## Danio rerio oxct1a – Succinyl-CoA:3-ketoacid-coenzyme A transferase [Q6AZB2]

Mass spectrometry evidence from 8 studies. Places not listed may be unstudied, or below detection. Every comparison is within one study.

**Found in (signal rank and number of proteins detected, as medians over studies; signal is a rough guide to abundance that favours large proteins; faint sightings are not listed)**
eye | no. 340 of 2700 (1 study)
tectum and habenula | no. 250 of 720 (1 study)
sperm | no. 650 of 4700 (1 study)
larva | no. 620 of 3700 (2 studies, 510 to 740)
medulla oblongata | no. 330 of 580 (1 study)
telencephalon | no. 390 of 700 (1 study)
larval trunk | no. 1200 of 5700 (1 study)
PAC2 cells | no. 2800 of 6400 (1 study)

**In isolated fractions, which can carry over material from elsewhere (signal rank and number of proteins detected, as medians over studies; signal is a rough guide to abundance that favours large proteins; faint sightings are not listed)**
retina photoreceptors, outer segments | no. 160 of 1000 (1 study)
skeletal muscle, mitochondria | no. 200 of 1100 (1 study)

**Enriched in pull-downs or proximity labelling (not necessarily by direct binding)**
AHA-labeled (4 mM, 48 h) vs unlabeled control — BONCAT (DBCO-agarose click) pull-downs from whole zebrafish larvae — 3.3-fold (n=3)